## pgm3, Phosphoacetylglucosamine mutase, Danio rerio

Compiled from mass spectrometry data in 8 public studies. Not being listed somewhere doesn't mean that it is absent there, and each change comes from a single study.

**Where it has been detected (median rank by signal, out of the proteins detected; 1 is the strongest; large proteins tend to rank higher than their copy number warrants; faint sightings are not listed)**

embryo  rank 1500 of 7700 (1 study)
gastrointestinal tract  rank 820 of 1700 (1 study)
larva  rank 1600 of 6000 (1 study)
liver  rank 1500 of 5200 (1 study)
sperm  rank 1500 of 4700 (1 study)
larval trunk  rank 2500 of 5700 (1 study)
PAC2 cells  rank 3100 of 6400 (1 study)
atrium  rank 2900 of 5300 (1 study)
ventricle  rank 3300 of 5000 (1 study)